## Protein FAM184A (FAM184A), Homo sapiens [Q8NB25]

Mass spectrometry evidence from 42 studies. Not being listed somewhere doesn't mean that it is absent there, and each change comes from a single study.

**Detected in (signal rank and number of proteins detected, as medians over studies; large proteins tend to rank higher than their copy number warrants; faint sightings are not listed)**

- cholangiocytes	rank 400 of 7500 (1 study)
- blood serum	rank 470 of 1300 (1 study)
- soleus muscle	rank 1200 of 5800 (1 study)
- MO3.13 cells	rank 890 of 2000 (1 study)
- hESC-derived organoids	rank 1800 of 7200 (1 study)
- aortic valve	rank 1500 of 3800 (1 study)
- hCMEC/D3 cells	rank 2200 of 3200 (1 study)
- left ventricle	rank 3200 of 6700 (2 studies, 1700 to 4600)
- skin-derived mast cells	rank 2700 of 4100 (1 study)
- dermal fibroblasts	rank 3600 of 7100 (2 studies, 2800 to 4400)
- MDA-MB-468 cells	rank 4500 of 11000 (1 study)
- THP-1 cells	rank 3500 of 5900 (1 study)
- induced pluripotent stem cells	rank 4200 of 8000 (2 studies, 4000 to 4300)
- colorectal tumor	rank 4800 of 10000 (1 study)
- D283 Med cells	rank 4900 of 9600 (1 study)
- iPSC-derived astrocytes	rank 4200 of 6900 (2 studies, 4000 to 4400)
- LNCaP cells	rank 4500 of 7700 (2 studies, 3000 to 6000)
- HEK293 cells	rank 5100 of 9200 (2 studies, 2700 to 7500)
- MIA PaCa-2 cells	rank 4300 of 6400 (2 studies, 4200 to 4500)
- A431 cells	rank 5000 of 7900 (1 study)
- prefrontal cortex	rank 5200 of 8500 (1 study)
- head and neck squamous cell carcinoma tumor	rank 5400 of 9200 (1 study)
- HEK293 Flp-In cells	rank 5400 of 8400 (1 study)
- U2OS cells	rank 5500 of 8700 (1 study)
- PC-3 cells	rank 5400 of 7900 (2 studies, 4600 to 6100)
- LPS141 cells	rank 5600 of 8200 (1 study)

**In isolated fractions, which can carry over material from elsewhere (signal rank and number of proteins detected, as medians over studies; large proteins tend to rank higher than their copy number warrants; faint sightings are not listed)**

- MDA-MB-231 cells, mitochondria	rank 620 of 2100 (1 study)
- glioblastoma cells, mitochondria-associated membranes	rank 1700 of 7500 (1 study)

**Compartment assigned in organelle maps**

- centrosome	HEK293 cells

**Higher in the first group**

- 22Rv1 prostate cancer cells vs benign RWPE-1 cells, both in MEM, in human 22Rv1 prostate cancer cells vs human RWPE-1 benign prostate epithelial cells: 1.6-fold (n=3)
- SARS-CoV-2 infection vs mock, in primary human brain astrocytes cultured from healthy cortical tissue: 2-fold (n=3)
- HIV-1 and SARS-CoV-2 co-infection vs mock, in primary human brain astrocytes cultured from healthy cortical tissue: 2.3-fold (n=3)
- CB093 (24 h) vs DMSO, in human HCT-116 colon cancer cells: 3.1-fold (n=4)
- day 4 of differentiation vs day 0 iPSCs, in human Ff-I01 iPSCs differentiated into hepatocyte-like cells in 2D culture: 13-fold (n=2)
- day 7 of differentiation vs day 0 iPSCs, in human Ff-I01 iPSCs differentiated into hepatocyte-like cells in 2D culture: 5.3-fold (n=3)
- day 9 of differentiation vs day 0 iPSCs, in human Ff-I01 iPSCs differentiated into hepatocyte-like cells in 2D culture: 3-fold (n=3)
- LNCaP prostate cancer cells vs benign RWPE-1 cells, both in MEM, in human LNCaP prostate cancer cells vs human RWPE-1 benign prostate epithelial cells: 2.1-fold (n=3)
- tamoxifen-resistant (TAMR) vs parental, both serum-starved and unstimulated, in human MCF7 breast cancer cells: 2.6-fold (n=3)
- 10-fold excess cysteine vs complete medium (24 h), in human SKBR3 cells: quantified only in excess cys (n=3)

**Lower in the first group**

- MG132 vs DMSO in complete medium, in human HEK293T cells: 1.5-fold (n=4)
- Ngn2-induced neurons (18 days) vs hiPSCs, in human hiPSC-derived Ngn2-induced neurons vs human hiPSCs: 5.6-fold (n=2)
- iPSC 201B7 vs parental dermal fibroblasts, in human induced pluripotent stem cells 201B7 vs human dermal fibroblasts HDF1388 in culture: quantified only in Fibroblasts (n=3)
- day 60 vs day 5 of maturation, wild type, in human iPSC-derived cardiomyocytes: 3.2-fold (n=3)
- erdafitinib-resistant vs parental, in human JMSU1 bladder cancer cells: quantified only in parental (n=3)

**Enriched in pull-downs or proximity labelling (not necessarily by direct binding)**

- EGFP-MAST1 truncation mast27 pull-down vs EGFP alone, in GFP-Trap pull-downs from human HEK293 cells overexpressing EGFP-tagged constructs: quantified only in MAST1 trunc 27 (n=3)
- EGFP-MAST1 truncation mast116 pull-down vs EGFP alone, in GFP-Trap pull-downs from human HEK293 cells overexpressing EGFP-tagged constructs: quantified only in MAST1 trunc 116 (n=3)
- EGFP-MAST1 truncation mast168 pull-down vs EGFP alone, in GFP-Trap pull-downs from human HEK293 cells overexpressing EGFP-tagged constructs: quantified only in MAST1 trunc 168 (n=3)

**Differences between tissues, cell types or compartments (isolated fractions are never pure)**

- ductal organoids vs exocrine tissue, in Homo sapiens: quantified only in Exocrine tissue (n=2)